**fadA1, enoyl-CoA hydratase in Haloferax volcanii [HVO_1387]**

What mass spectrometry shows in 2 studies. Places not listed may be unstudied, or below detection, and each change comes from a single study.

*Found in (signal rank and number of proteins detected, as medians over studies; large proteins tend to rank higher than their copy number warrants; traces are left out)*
- cultured cells	#320 of 2200 (1 study)

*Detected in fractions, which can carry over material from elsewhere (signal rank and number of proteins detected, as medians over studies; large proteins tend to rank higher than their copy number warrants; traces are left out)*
- cultured cells, soluble fraction	#390 of 2200 (1 study)
- cultured cells, membranes	#580 of 2200 (1 study)